LOC100306609 – WBb98N11.9 protein, Glycine max

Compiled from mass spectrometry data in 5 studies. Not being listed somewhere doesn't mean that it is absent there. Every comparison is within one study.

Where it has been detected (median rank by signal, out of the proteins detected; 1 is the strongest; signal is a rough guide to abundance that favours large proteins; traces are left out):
  seed — #160 of 3500 (1 study)
  alternative protein food — #180 of 4300 (1 study)
  tempeh (microbial community with Glycine max) — #280 of 1100 (1 study)
  leaf — #620 of 4500 (2 studies, 480 to 760)
  tofu — #370 of 1300 (1 study)
  miso (microbial community with Glycine max) — #440 of 1200 (1 study)